Glycine max LOC100817791 Pentose-5-phosphate 3-epimerase [I1MTV4]

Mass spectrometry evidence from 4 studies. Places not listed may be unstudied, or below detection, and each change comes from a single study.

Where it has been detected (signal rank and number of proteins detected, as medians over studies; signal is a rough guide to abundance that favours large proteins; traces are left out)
• leaf (Glycine max with Tetranychus urticae); #150 of 840 (1 study)
• leaf; #370 of 1900 (3 studies, 240 to 400)
• alternative protein food; #2800 of 4300 (1 study)

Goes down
• Tetranychus urticae infestation (21 days) vs not infested, in leaves of soybean plants (Glycine max): 5.3x (n=3)